**Arabidopsis thaliana Protein RER1C (RER1C)**

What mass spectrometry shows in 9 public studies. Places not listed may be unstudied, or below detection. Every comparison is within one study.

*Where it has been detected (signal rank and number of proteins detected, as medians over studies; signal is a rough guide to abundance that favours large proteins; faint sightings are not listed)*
• root  no. 2800 of 7800 (2 studies, 1600 to 3900)
• whole plant  no. 3500 of 7500 (2 studies, 3000 to 4100)
• seedling  no. 3200 of 4900 (2 studies, 2500 to 3800)
• seed  no. 4100 of 7800 (1 study)

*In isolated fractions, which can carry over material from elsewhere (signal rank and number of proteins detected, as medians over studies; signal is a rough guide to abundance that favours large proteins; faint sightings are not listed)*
• seed, monosomes  no. 770 of 6300 (1 study)

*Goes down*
• seeds of Arabidopsis thaliana accession Col-0 | imbibed (48 h) vs after-ripened seeds, monosomal fraction | 4.4x (n=3)
• seeds of Arabidopsis thaliana accession Cvi-0 | imbibed (48 h) vs after-ripened seeds, monosomal fraction | 6.3x (n=3)
• seeds of Arabidopsis thaliana accession Cvi-0 vs seeds of Arabidopsis thaliana accession Col-0 | Cvi-0 vs Col-0, imbibed seeds, polysomal fraction | 3.1x (n=3)
• Arabidopsis thaliana plants | nitrogen starvation vs control with nitrogen, in atg7 knockout | 1.7x (n=4)